== ahpF Alkyl hydroperoxide reductase subunit F in Staphylococcus aureus ==

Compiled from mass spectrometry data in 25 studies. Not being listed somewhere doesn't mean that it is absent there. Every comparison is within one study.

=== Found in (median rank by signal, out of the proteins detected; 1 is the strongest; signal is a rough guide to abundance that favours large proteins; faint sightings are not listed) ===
cultured cells; no. 210 of 1300 (20 studies, middle half 110 to 230)

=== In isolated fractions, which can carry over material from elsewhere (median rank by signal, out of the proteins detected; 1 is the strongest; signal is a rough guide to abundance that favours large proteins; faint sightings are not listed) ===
cultured cells, cell surface; no. 170 of 660 (2 studies, 140 to 200)
cultured cells, culture medium; no. 220 of 1000 (2 studies, 160 to 280)

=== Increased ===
secreted proteins (TCA-precipitated culture supernatant) of Staphylococcus aureus USA300 LAC grown in TSB for 15 h | xdrA mutant vs wild type, stationary phase (15 h) | 1.8-fold (n=3)
cells of Staphylococcus aureus USA300 LAC grown in TSB | 16 h vs 3 h of growth | 1.9-fold (n=4)
Staphylococcus aureus JE2 (MRSA) cultures grown on agar | growth on bovine serum vs growth on BHI | 2-fold (n=5)

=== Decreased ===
Staphylococcus aureus Newman cells recovered from titanium discs after 24 h | nanopillar surface NW-850-5 vs smooth titanium control surface | 1.8-fold (n=3)
Staphylococcus aureus cultures exposed to acidic DMEM | pknB deletion vs wild type | 1.6-fold (n=4)
S. aureus Newman cultured in TSB | crizotinib (0.5x MIC, 2 h) vs untreated | 2.6-fold (n=3)
Staphylococcus aureus USA300 JE2 strains grown in Mueller-Hinton broth | monensin-resistant mutant 3 vs susceptible parent strain | 1.3-fold (n=2)
Staphylococcus aureus JE2 (MRSA) cultures grown on agar | growth in milk vs growth on bovine serum | 1.8-fold (n=5)
Staphylococcus aureus NCTC 8325 bacteria adhered to 3D-printed Ti-6Al-4V ELI surfaces for 8 h | TiO2 nanotube surface vs plain 3D-printed titanium surface | 1.8-fold (n=3)

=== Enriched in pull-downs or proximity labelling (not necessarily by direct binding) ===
probe-labelled Staphylococcus aureus USA300 cells, avidin pull-down | probe Cl-PM-P1 10 µM vs DMSO | 2.6-fold (n=4)